SLC35A3 (Solute carrier family 35 member A3) in Sus scrofa

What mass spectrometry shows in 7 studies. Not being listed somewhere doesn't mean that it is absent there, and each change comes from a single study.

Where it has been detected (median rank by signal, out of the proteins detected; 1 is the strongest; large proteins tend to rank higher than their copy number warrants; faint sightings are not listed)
duodenum: #1600 of 3500 (1 study)
liver: #1700 of 3700 (2 studies, 1200 to 2100)
kidney: #2200 of 3300 (1 study)
anterior pituitary cells: #4000 of 6400 (1 study)
pancreatic ductal organoids: #5300 of 8300 (1 study)

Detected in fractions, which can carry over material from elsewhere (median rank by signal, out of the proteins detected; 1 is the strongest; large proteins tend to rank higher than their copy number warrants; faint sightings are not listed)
gastric parietal cells, stimulation-associated vesicles: #300 of 2400 (1 study)